MXAN_2458 DUF1521 domain-containing protein, Myxococcus xanthus [Q1D9J5]

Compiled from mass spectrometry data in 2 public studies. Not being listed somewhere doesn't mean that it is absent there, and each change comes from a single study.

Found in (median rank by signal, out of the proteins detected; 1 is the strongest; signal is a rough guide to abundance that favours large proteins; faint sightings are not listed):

- cultured cells; #2100 of 4500 (2 studies, 1500 to 2700)

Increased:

- exponentially growing suspension cultures of Myxococcus xanthus DK1622 in CTT medium; ddiA deletion vs wild type: 1.6× (n=4)

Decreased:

- exponentially growing suspension cultures of Myxococcus xanthus DK1622 in CTT medium; mitomycin C (5 h) vs untreated: 1.5× (n=4)